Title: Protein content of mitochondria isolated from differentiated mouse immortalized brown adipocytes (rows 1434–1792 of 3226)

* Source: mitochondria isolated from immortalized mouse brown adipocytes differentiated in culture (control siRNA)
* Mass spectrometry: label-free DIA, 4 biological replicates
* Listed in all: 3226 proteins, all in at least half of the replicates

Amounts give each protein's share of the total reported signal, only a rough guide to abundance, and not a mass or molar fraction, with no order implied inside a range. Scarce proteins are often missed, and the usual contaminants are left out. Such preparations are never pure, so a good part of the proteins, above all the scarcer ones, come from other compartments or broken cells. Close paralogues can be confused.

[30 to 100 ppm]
* 2310061I04Rik (RIKEN cDNA 2310061I04 gene) [B8JJ69]
* Abce1 (ATP-binding cassette sub-family E member 1) [P61222]
* Abcf2 (ATP-binding cassette sub-family F member 2) [Q99LE6]
* Abhd15 (Protein ABHD15) [Q5F2F2]
* Acbd5 (Acyl-CoA-binding domain-containing protein 5) [Q5XG73]
* Aco1 (Cytoplasmic aconitate hydratase) [P28271]
* Acp1 (Low molecular weight phosphotyrosine protein phosphatase) [Q9D358]
* Acss3 (Acyl-CoA synthetase short-chain family member 3, mitochondrial) [Q14DH7]
* Actr2 (Actin-related protein 2) [P61161]
* Actr3 (Actin-related protein 3) [Q99JY9]
* Adck1 (AarF domain-containing protein kinase 1) [Q9D0L4]
* Adck2 (Uncharacterized aarF domain-containing protein kinase 2) [Q6NSR3]
* Ado (2-aminoethanethiol dioxygenase) [Q6PDY2]
* Afdn (Afadin) [Q9QZQ1]
* Aga (N(4)-(beta-N-acetylglucosaminyl)-L-asparaginase) [Q64191]
* Agpat1 (1-acyl-sn-glycerol-3-phosphate acyltransferase alpha) [O35083]
* Ahcyl1 (S-adenosylhomocysteine hydrolase-like protein 1) [Q80SW1]
* Akr1a1 (Aldo-keto reductase family 1 member A1) [Q9JII6]
* Akr1b1 (Aldo-keto reductase family 1 member B1) [P45376]
* Akr1b10 (aldose reductase) [G5E895]
* Aldh3a2 (Aldehyde dehydrogenase family 3 member A2) [P47740]
* Ano6 (Anoctamin-6) [Q6P9J9]
* Apex1 (DNA repair nuclease/redox regulator APEX1) [P28352]
* Api5 (Apoptosis inhibitor 5) [O35841]
* Arf4 (ADP-ribosylation factor 4) [P61750]
* Arl2 (ADP-ribosylation factor-like protein 2) [Q9D0J4]
* Arl6ip5 (PRA1 family protein 3) [Q8R5J9]
* Armc10 (Armadillo repeat-containing protein 10) [Q9D0L7]
* Atl2 (Atlastin-2) [Q6PA06]
* Atp2b1 (Plasma membrane calcium-transporting ATPase 1) [G5E829]
* Atp6v0a1 (V-type proton ATPase 116 kDa subunit a 1) [Q9Z1G4]
* Atp6v1e1 (V-type proton ATPase subunit E 1) [P50518]
* Atpaf1 (ATP synthase mitochondrial F1 complex assembly factor 1) [Q811I0]
* Atpsckmt (ATP synthase subunit C lysine N-methyltransferase) [Q9D1Z3]
* Atxn2 (Ataxin-2) [O70305]
* Atxn2l (Ataxin-2-like protein) [Q7TQH0]
* B3gat3 (Galactosylgalactosylxylosylprotein 3-beta-glucuronosyltransferase 3) [P58158]
* Bag2 (BAG family molecular chaperone regulator 2) [Q91YN9]
* Blmh (Bleomycin hydrolase) [Q8R016]
* Bnip3l (BCL2/adenovirus E1B 19 kDa protein-interacting protein 3-like) [Q9Z2F7]
* Btf3 (Transcription factor BTF3) [Q64152]
* Bub3 (Mitotic checkpoint protein BUB3) [Q9WVA3]
* Capza2 (F-actin-capping protein subunit alpha-2) [P47754]
* Capzb (F-actin-capping protein subunit beta) [P47757]
* Cask (Peripheral plasma membrane protein CASK) [O70589]
* Ccdc90b (Coiled-coil domain-containing protein 90B, mitochondrial) [Q8C3X2]
* Cd151 (CD151 antigen) [O35566]
* Cdc42 (Cell division control protein 42 homolog) [P60766]
* Cdh2 (Cadherin-2) [P15116]
* Cdipt (CDP-diacylglycerol--inositol 3-phosphatidyltransferase) [Q8VDP6]
* Cdv3 (Protein CDV3) [Q4VAA2]
* Celf2 (CUGBP Elav-like family member 2) [Q9Z0H4]
* Cept1 (Choline/ethanolaminephosphotransferase 1) [Q8BGS7]
* Cers5 (Ceramide synthase 5) [Q9D6K9]
* Chchd7 (Coiled-coil-helix-coiled-coil-helix domain-containing protein 7) [Q8K2Q5]
* Cmpk1 (UMP-CMP kinase) [Q9DBP5]
* Cnpy3 (Protein canopy homolog 3) [Q9DAU1]
* Col12a1 (Collagen alpha-1(XII) chain) [Q60847]
* Coq10b (Coenzyme Q-binding protein COQ10 homolog B, mitochondrial) [Q3THF9]
* Cox11 (Cytochrome c oxidase assembly protein COX11, mitochondrial) [Q6P8I6]
* Cox19 (Cytochrome c oxidase assembly protein COX19) [Q8K0C8]
* Cpq (Carboxypeptidase Q) [Q9WVJ3]
* Cr1l (Complement component receptor 1-like protein) [Q64735]
* Crip2 (Cysteine-rich protein 2) [Q9DCT8]
* Csnk2a1 (Casein kinase II subunit alpha) [Q60737]
* Cst3 (Cystatin-C) [P21460]
* Ctnna1 (Catenin alpha-1) [P26231]
* Cyp27a1 (Sterol 26-hydroxylase, mitochondrial) [Q9DBG1]
* Dars1 (Aspartate--tRNA ligase, cytoplasmic) [Q922B2]
* Dazap1 (DAZ-associated protein 1) [Q9JII5]
* Dctn2 (Dynactin subunit 2) [Q99KJ8]
* Ddb1 (DNA damage-binding protein 1) [Q3U1J4]
* Ddt (D-dopachrome decarboxylase) [O35215]
* Decr2 (Peroxisomal 2,4-dienoyl-CoA reductase [(3E)-enoyl-CoA-producing]) [Q9WV68]
* Dek (Protein DEK) [Q7TNV0]
* Dglucy (D-glutamate cyclase, mitochondrial) [Q8BH86]
* Dhcr24 (Delta(24)-sterol reductase) [Q8VCH6]
* Dhrs13 (Dehydrogenase/reductase SDR family member 13) [Q5SS80]
* Dhrs9 (Dehydrogenase/reductase SDR family member 9) [Q58NB6]
* Dhtkd1 (2-oxoadipate dehydrogenase complex component E1) [A2ATU0]
* Diablo (Diablo IAP-binding mitochondrial protein) [Q9JIQ3]
* Dkc1 (H/ACA ribonucleoprotein complex subunit DKC1) [Q9ESX5]
* Dmac2l (ATP synthase subunit s, mitochondrial) [Q9CRA7]
* Dnajc30 (DnaJ homolog subfamily C member 30, mitochondrial) [P59041]
* Dnajc4 (DnaJ homolog subfamily C member 4) [Q9D844]
* Dnajc7 (DnaJ homolog subfamily C member 7) [Q9QYI3]
* Dnpep (Aspartyl aminopeptidase) [Q9Z2W0]
* Dst (Dystonin) [Q91ZU6]
* Dync1i2 (Cytoplasmic dynein 1 intermediate chain 2) [O88487]
* Dync1li1 (Cytoplasmic dynein 1 light intermediate chain 1) [Q8R1Q8]
* Dysf (Dysferlin) [Q9ESD7]
* Efr3a (Protein EFR3 homolog A) [Q8BG67]
* Ehhadh (Peroxisomal bifunctional enzyme) [Q9DBM2]
* Eif2s2 (Eukaryotic translation initiation factor 2 subunit 2) [Q99L45]
* Eif4g2 (Eukaryotic translation initiation factor 4 gamma 2) [Q62448]
* Emc6 (ER membrane protein complex subunit 6) [Q9CQW0]
* Enpp4 (Bis(5'-adenosyl)-triphosphatase enpp4) [Q8BTJ4]
* Entpd5 (Ectonucleoside triphosphate diphosphohydrolase 5) [Q9WUZ9]
* Epdr1 (Mammalian ependymin-related protein 1) [Q99M71]
* Ephx2 (Bifunctional epoxide hydrolase 2) [P34914]
* Eppk1 (Epiplakin) [Q8R0W0]
* Eprs1 (Bifunctional glutamate/proline--tRNA ligase) [Q8CGC7]
* Eral1 (GTPase Era, mitochondrial) [Q9CZU4]
* Exog (Nuclease EXOG, mitochondrial) [Q8C163]
* FAM120A (Constitutive coactivator of PPAR-gamma-like protein 1) [Q6A0A9]
* Fam3c (Protein FAM3C) [Q91VU0]
* Fars2 (Phenylalanine--tRNA ligase, mitochondrial) [Q99M01]
* Farsa (Phenylalanine--tRNA ligase alpha subunit) [Q8C0C7]
* Fastkd5 (FAST kinase domain-containing protein 5, mitochondrial) [Q7TMV3]
* Fcgrt (IgG receptor FcRn large subunit p51) [Q61559]
* Fkbp11 (Peptidyl-prolyl cis-trans isomerase FKBP11) [Q9D1M7]
* Fndc3b (Fibronectin type III domain-containing protein 3B) [Q6NWW9]
* Galns (N-acetylgalactosamine-6-sulfatase) [Q571E4]
* Gar1 (H/ACA ribonucleoprotein complex subunit 1) [Q9CY66]
* Gars1 (Glycine--tRNA ligase) [Q9CZD3]
* Gdi2 (Rab GDP dissociation inhibitor beta) [Q61598]
* Get3 (ATPase GET3) [O54984]
* Gla (Alpha-galactosidase A) [P51569]
* Glrx2 (Glutaredoxin-2, mitochondrial) [Q923X4]
* Gm55359 (Predicted gene, 55359) [A0A2I3BQS8]
* Golgb1 (Golgin B1) [E9PVZ8]
* Golt1b (Vesicle transport protein GOT1B) [Q9CR60]
* Gpaa1 (GPI-anchor transamidase component GPAA1) [Q9WTK3]
* Gpat3 (Glycerol-3-phosphate acyltransferase 3) [Q8C0N2]
* Gpc4 (Glypican-4) [P51655]
* Gpi (Glucose-6-phosphate isomerase) [P06745]
* Gpx4 (Phospholipid hydroperoxide glutathione peroxidase GPX4) [O70325]
* Gsto1 (Glutathione S-transferase omega-1) [O09131]
* Guf1 (Translation factor Guf1, mitochondrial) [Q8C3X4]
* Hacd3 (Very-long-chain (3R)-3-hydroxyacyl-CoA dehydratase 3) [Q8K2C9]
* Hint2 (Adenosine 5'-monophosphoramidase HINT2) [Q9D0S9]
* Hnrnpr (Heterogeneous nuclear ribonucleoprotein Q) [Q8VHM5]
* Hnrnpul2 (Heterogeneous nuclear ribonucleoprotein U-like protein 2) [Q00PI9]
* Hscb (Iron-sulfur cluster co-chaperone protein HscB) [Q8K3A0]
* Hsdl1 (Inactive hydroxysteroid dehydrogenase-like protein 1) [Q8BTX9]
* Ide (Insulin-degrading enzyme) [Q9JHR7]
* Idh1 (Isocitrate dehydrogenase [NADP] cytoplasmic) [O88844]
* Immp1l (Mitochondrial inner membrane protease subunit 1) [Q9CQU8]
* Insr (Insulin receptor) [P15208]
* Irgm1 (Immunity-related GTPase family M protein 1) [Q60766]
* Isca1 (Iron-sulfur cluster assembly 1 homolog, mitochondrial) [Q9D924]
* Itgav (Integrin alpha-V) [P43406]
* Itgb5 (Integrin beta-5) [O70309]
* Kank2 (KN motif and ankyrin repeat domain-containing protein 2) [Q8BX02]
* Kiaa2013 (Uncharacterized protein KIAA2013) [Q91X21]
* Kif11 (Kinesin-like protein KIF11) [Q6P9P6]
* Kpnb1 (Importin subunit beta-1) [P70168]
* Lactb (Serine beta-lactamase-like protein LACTB, mitochondrial) [Q9EP89]
* Lama4 (Laminin subunit alpha-4) [P97927]
* Lamtor1 (Ragulator complex protein LAMTOR1) [Q9CQ22]
* Lbr (Delta(14)-sterol reductase LBR) [Q3U9G9]
* Lgals3 (Galectin-3) [P16110]
* Lipt1 (Lipoyl amidotransferase LIPT1, mitochondrial) [Q8VCM4]
* Lman2l (VIP36-like protein) [P59481]
* Lypla1 (Acyl-protein thioesterase 1) [P97823]
* Lyrm2 (LYR motif-containing protein 2) [Q8R033]
* M6pr (Cation-dependent mannose-6-phosphate receptor) [P24668]
* Macrod1 (ADP-ribose glycohydrolase MACROD1) [Q922B1]
* Man2a2 (Alpha-mannosidase 2x) [Q8BRK9]
* Map1lc3b (Microtubule-associated protein 1 light chain 3 beta) [Q9CQV6]
* Map1s (Microtubule-associated protein 1S) [Q8C052]
* Map4k4 (Mitogen-activated protein kinase kinase kinase kinase 4) [P97820]
* Mapk1 (Mitogen-activated protein kinase 1) [P63085]
* Mapre1 (Microtubule-associated protein RP/EB family member 1) [Q61166]
* Marcks (Myristoylated alanine-rich C-kinase substrate) [P26645]
* Mars2 (Methionine--tRNA ligase, mitochondrial) [Q499X9]
* Mcl1 (Induced myeloid leukemia cell differentiation protein Mcl-1 homolog) [P97287]
* Mcm2 (DNA replication licensing factor MCM2) [P97310]
* Mcm6 (DNA replication licensing factor MCM6) [P97311]
* Mcm7 (DNA replication licensing factor MCM7) [Q61881]
* Me1 (NADP-dependent malic enzyme) [P06801]
* Metap1 (Methionine aminopeptidase 1) [Q8BP48]
* Metap1d (Methionine aminopeptidase 1D, mitochondrial) [Q9CPW9]
* Mgat2 (Alpha-1,6-mannosyl-glycoprotein 2-beta-N-acetylglucosaminyltransferase) [Q921V5]
* Mgat5 (Alpha-1,6-mannosylglycoprotein 6-beta-N-acetylglucosaminyltransferase A) [Q8R4G6]
* Mia3 (Transport and Golgi organization protein 1 homolog) [Q8BI84]
* Micu1 (Calcium uptake protein 1, mitochondrial) [Q8VCX5]
* Mpv17l2 (Mpv17-like protein 2) [Q8VIK2]
* Mrm2 (rRNA methyltransferase 2, mitochondrial) [Q9CPY0]
* Mrm3 (rRNA methyltransferase 3, mitochondrial) [Q5ND52]
* Mrpl20 (Large ribosomal subunit protein bL20m) [Q9CQL4]
* Mrpl50 (Large ribosomal subunit protein mL50) [Q8VDT9]
* Mrs2 (Magnesium transporter MRS2 homolog, mitochondrial) [Q5NCE8]
* Msra (Mitochondrial peptide methionine sulfoxide reductase) [Q9D6Y7]
* Mtg1 (Mitochondrial ribosome-associated GTPase 1) [Q8R2R6]
* Mtor (Serine/threonine-protein kinase mTOR) [Q9JLN9]
* Mtpap (Poly(A) RNA polymerase, mitochondrial) [Q9D0D3]
* Mydgf (Myeloid-derived growth factor) [Q9CPT4]
* Myef2 (Myelin expression factor 2) [Q8C854]
* Myo1d (Unconventional myosin-Id) [Q5SYD0]
* Nampt (Nicotinamide phosphoribosyltransferase) [Q99KQ4]
* Nars1 (Asparagine--tRNA ligase, cytoplasmic) [Q8BP47]
* Nars2 (Asparaginyl-tRNA synthetase) [Q8BGV0]
* Ndufaf5 (Arginine-hydroxylase NDUFAF5, mitochondrial) [A2APY7]
* Nectin2 (Nectin-2) [P32507]
* Nedd4 (E3 ubiquitin-protein ligase NEDD4) [P46935]
* Nenf (Neudesin) [Q9CQ45]
* Niban1 (Protein Niban 1) [Q3UW53]
* Ninl (Ninein-like protein) [Q6ZQ12]
* Nme3 (Nucleoside diphosphate kinase 3) [Q9WV85]
* Nmnat3 (Nicotinamide/nicotinic acid mononucleotide adenylyltransferase 3) [Q99JR6]
* Nnt (NAD(P) transhydrogenase, mitochondrial) [Q61941]
* Nop56 (Nucleolar protein 56) [Q9D6Z1]
* Notch2 (Neurogenic locus notch homolog protein 2) [O35516]
* Npc1 (NPC intracellular cholesterol transporter 1) [O35604]
* Nrm (Nurim) [Q8VC65]
* Nrp2 (Neuropilin-2) [O35375]
* Nucb2 (Nucleobindin-2) [P81117]
* Nudt19 (Acyl-coenzyme A diphosphatase NUDT19) [P11930]
* Nudt2 (Bis(5'-nucleosyl)-tetraphosphatase [asymmetrical]) [P56380]
* Numb (Protein numb homolog) [Q9QZS3]
* Opa3 (Optic atrophy 3 protein homolog) [Q505D7]
* Ormdl3 (ORM1-like protein 3) [Q9CPZ6]
* Ostc (Oligosaccharyltransferase complex subunit OSTC) [Q78XF5]
* Oxnad1 (Oxidoreductase NAD-binding domain-containing protein 1) [Q8VE38]
* Pabpn1 (Polyadenylate-binding protein 2) [Q8CCS6]
* Palm (Paralemmin-1) [Q9Z0P4]
* Pals2 (Protein PALS2) [Q9JLB0]
* Parp9 (Protein mono-ADP-ribosyltransferase PARP9) [Q8CAS9]
* Pcdhgc3 (Protocadherin gamma-C3) [Q91XX1]
* Pcolce (Procollagen C-endopeptidase enhancer 1) [Q61398]
* Pdia5 (Protein disulfide-isomerase A5) [Q921X9]
* Pdp1 ([Pyruvate dehydrogenase [acetyl-transferring]]-phosphatase 1, mitochondrial) [Q3UV70]
* Pdpr (Pyruvate dehydrogenase phosphatase regulatory subunit, mitochondrial) [Q7TSQ8]
* Pex16 (Peroxisomal membrane protein PEX16) [Q91XC9]
* Pfkm (ATP-dependent 6-phosphofructokinase, muscle type) [P47857]
* Pfn1 (Profilin-1) [P62962]
* Pgm1 (Phosphoglucomutase-1) [Q9D0F9]
* Plbd2 (Putative phospholipase B-like 2) [Q3TCN2]
* Plpbp (Pyridoxal phosphate homeostasis protein) [Q9Z2Y8]
* Pofut1 (GDP-fucose protein O-fucosyltransferase 1) [Q91ZW2]
* Poglut1 (Protein O-glucosyltransferase 1) [Q8BYB9]
* Pon2 (Serum paraoxonase/arylesterase 2) [Q62086]
* Ppic (Peptidyl-prolyl cis-trans isomerase C) [P30412]
* Ppox (Protoporphyrinogen oxidase) [P51175]
* Ppp1r12a (Protein phosphatase 1 regulatory subunit 12A) [Q9DBR7]
* Ppp2cb (Serine/threonine-protein phosphatase 2A catalytic subunit beta isoform) [P62715]
* Ppp3ca (Protein phosphatase 3 catalytic subunit alpha) [P63328]
* Prkar1a (cAMP-dependent protein kinase type I-alpha regulatory subunit) [Q9DBC7]
* Prkra (Interferon-inducible double-stranded RNA-dependent protein kinase activator A) [Q9WTX2]
* Prpf19 (Pre-mRNA-processing factor 19) [Q99KP6]
* Psma6 (Proteasome subunit alpha type-6) [Q9QUM9]
* Psma7 (Proteasome subunit alpha type-7) [Q9Z2U0]
* Ptcd1 (Pentatricopeptide repeat-containing protein 1, mitochondrial) [Q8C2E4]
* Ptpn1 (Tyrosine-protein phosphatase non-receptor type 1) [P35821]
* Ptpn2 (Tyrosine-protein phosphatase non-receptor type 2) [Q06180]
* Pura (Transcriptional activator protein Pur-alpha) [P42669]
* Pym1 (Partner of Y14 and mago) [Q8CHP5]
* Qki (KH domain-containing RNA-binding protein QKI) [Q9QYS9]
* Qrsl1 (Glutamyl-tRNA(Gln) amidotransferase subunit A, mitochondrial) [Q9CZN8]
* Qsox2 (Sulfhydryl oxidase 2) [Q3TMX7]
* Rab13 (Ras-related protein Rab-13) [Q9DD03]
* Rab5a (Ras-related protein Rab-5A) [Q9CQD1]
* Rap2c (Ras-related protein Rap-2c) [Q8BU31]
* Rasa3 (Ras GTPase-activating protein 3) [Q60790]
* Rbm14 (RNA-binding protein 14) [Q8C2Q3]
* Rbm8a (RNA-binding protein 8A) [Q9CWZ3]
* Rcc2 (Protein RCC2) [Q8BK67]
* Rfc4 (Replication factor C subunit 4) [Q99J62]
* Rfc5 (Replication factor C subunit 5) [Q9D0F6]
* Rnps1 (RNA-binding protein with serine-rich domain 1) [Q99M28]
* Rpa1 (Replication protein A 70 kDa DNA-binding subunit) [Q8VEE4]
* Rpa2 (Replication protein A 32 kDa subunit) [Q62193]
* Rpl37a (Large ribosomal subunit protein eL43) [P61514]
* Rras2 (Ras-related protein R-Ras2) [P62071]
* RTRAF (RNA transcription, translation and transport factor protein) [Q9CQE8]
* Ruvbl1 (RuvB-like 1) [P60122]
* Sar1b (Small COPII coat GTPase SAR1B) [Q9CQC9]
* Saraf (Store-operated calcium entry-associated regulatory factor) [Q8R3Q0]
* Sarnp (SAP domain-containing ribonucleoprotein) [Q9D1J3]
* Scamp3 (Secretory carrier-associated membrane protein 3) [O35609]
* Sdf4 (45 kDa calcium-binding protein) [Q61112]
* Sdhaf4 (Succinate dehydrogenase assembly factor 4, mitochondrial) [Q8BTE0]
* Sec13 (Protein SEC13 homolog) [Q9D1M0]
* Sec24c (SEC24 homolog C, COPII coat complex component) [G3X972]
* Selenbp1 (Methanethiol oxidase) [P17563]
* Septin5 (Septin-5) [Q9Z2Q6]
* Sfxn5 (Sideroflexin-5) [Q925N0]
* Sgcb (Beta-sarcoglycan) [P82349]
* Sgce (Epsilon-sarcoglycan) [O70258]
* Sh3glb1 (Endophilin-B1) [Q9JK48]
* Sigmar1 (Sigma non-opioid intracellular receptor 1) [O55242]
* Slc16a3 (Monocarboxylate transporter 4) [P57787]
* Slc25a32 (Solute carrier family 25 member 32) [Q8BMG8]
* Slc25a46 (Mitochondrial outer membrane protein SLC25A46) [Q9CQS4]
* Slc27a1 (Long-chain fatty acid transport protein 1) [Q60714]
* Slc27a4 (Long-chain fatty acid transport protein 4) [Q91VE0]
* Slc2a1 (Solute carrier family 2, facilitated glucose transporter member 1) [P17809]
* Slc35e1 (Solute carrier family 35 member E1) [Q8CD26]
* Slc35f6 (Solute carrier family 35 member F6) [Q8VE96]
* Slc38a10 (Solute carrier family 38 member 10) [Q5I012]
* Slc9a6 (Sodium/hydrogen exchanger 6) [A1L3P4]
* Smc1a (Structural maintenance of chromosomes protein 1A) [Q9CU62]
* Smcr8 (Guanine nucleotide exchange protein SMCR8) [Q3UMB5]
* Smim20 (Small integral membrane protein 20) [D3Z7Q2]
* Sncg (Gamma-synuclein) [Q9Z0F7]
* Snrpd1 (Small nuclear ribonucleoprotein Sm D1) [P62315]
* Snrpd2 (Small nuclear ribonucleoprotein Sm D2) [P62317]
* Sntb2 (Beta-2-syntrophin) [Q61235]
* Snx9 (Sorting nexin-9) [Q91VH2]
* Son (Protein SON) [Q9QX47]
* Sort1 (Sortilin) [Q6PHU5]
* Spats2 (Spermatogenesis-associated serine-rich protein 2) [Q8K1N4]
* Spcs3 (Signal peptidase complex subunit 3) [Q6ZWQ7]
* Spr (Sepiapterin reductase) [Q64105]
* Sptbn2 (Spectrin beta chain) [Q68FG2]
* Srp54 (Signal recognition particle subunit SRP54) [P14576]
* Srp72 (Signal recognition particle subunit SRP72) [F8VQC1]
* Srp9 (Signal recognition particle 9 kDa protein) [P49962]
* Stim1 (Stromal interaction molecule 1) [P70302]
* Stip1 (Stress-induced-phosphoprotein 1) [Q60864]
* Strap (Serine-threonine kinase receptor-associated protein) [Q9Z1Z2]
* Stx12 (Syntaxin-12) [Q9ER00]
* Stx4 (Syntaxin-4) [P70452]
* Stx5 (Syntaxin-5) [Q8K1E0]
* Sumf2 (Inactive C-alpha-formylglycine-generating enzyme 2) [Q8BPG6]
* Sumo1 (Small ubiquitin-related modifier 1) [P63166]
* Sun2 (SUN domain-containing protein 2) [Q8BJS4]
* Syvn1 (E3 ubiquitin-protein ligase synoviolin) [Q9DBY1]
* Tap1 (Antigen peptide transporter 1) [P21958]
* Tcirg1 (V-type proton ATPase subunit a) [Q9JHF5]
* Tex264 (Testis-expressed protein 264 homolog) [E9Q137]
* Tfb2m (Dimethyladenosine transferase 2, mitochondrial) [Q3TL26]
* Tm9sf1 (Transmembrane 9 superfamily member 1) [Q9DBU0]
* Tmbim6 (Bax inhibitor 1) [Q9D2C7]
* Tmem106b (Transmembrane protein 106B) [Q80X71]
* Tmem126b (Complex I assembly factor TMEM126B, mitochondrial) [Q9D1R1]
* Tmem135 (Transmembrane protein 135) [Q9CYV5]
* Tmem143 (Transmembrane protein 143) [Q8VD26]
* Tmem214 (Transmembrane protein 214) [Q8BM55]
* Tmem41b (Transmembrane protein 41B) [Q8K1A5]
* Tmem87a (Transmembrane protein 87A) [Q8BXN9]
* Tmx1 (Thioredoxin-related transmembrane protein 1) [Q8VBT0]
* Tor1b (Torsin-1B) [Q9ER41]
* Tpm3-rs7 (Tropomyosin 3, related sequence 7) [D3Z2H9]
* Tra2b (Transformer-2 protein homolog beta) [P62996]
* Trabd (TraB domain-containing protein) [Q99JY4]
* Tram1 (Translocating chain-associated membrane protein 1) [Q91V04]
* Trarg1 (Trafficking regulator of GLUT4 1) [Q8C838]
* Tubg1 (Tubulin gamma-1 chain) [P83887]
* Txn (Thioredoxin) [P10639]
* Txn2 (Thioredoxin, mitochondrial) [P97493]
* Txnrd2 (Thioredoxin reductase 2, mitochondrial) [Q9JLT4]
* Ubap2l (Ubiquitin-associated protein 2-like) [Q80X50]
* Ube2v1 (Ubiquitin-conjugating enzyme E2 variant 1) [Q9CZY3]
* Ubxn4 (UBX domain-containing protein 4) [Q8VCH8]
* Ufd1 (Ubiquitin recognition factor in ER-associated degradation protein 1) [P70362]
* Ufl1 (E3 UFM1-protein ligase 1) [Q8CCJ3]
* Uqcc4 (Ubiquinol-cytochrome c reductase complex assembly factor 4) [Q6RUT7]
* Vamp8 (Vesicle-associated membrane protein 8) [O70404]
* Vat1 (Synaptic vesicle membrane protein VAT-1 homolog) [Q62465]
* Vps29 (Vacuolar protein sorting-associated protein 29) [Q9QZ88]
* Vwa5a (von Willebrand factor A domain-containing protein 5A) [Q99KC8]
* Yars1 (Tyrosine--tRNA ligase, cytoplasmic) [Q91WQ3]
* Ybx3 (Y-box-binding protein 3) [Q9JKB3]
* Yif1b (Protein YIF1B) [Q9CX30]
* Ywhaz (14-3-3 protein zeta/delta) [P63101]
* Zc3hav1 (Zinc finger CCCH-type antiviral protein 1) [Q3UPF5]
* Zdhhc5 (Palmitoyltransferase ZDHHC5) [Q8VDZ4]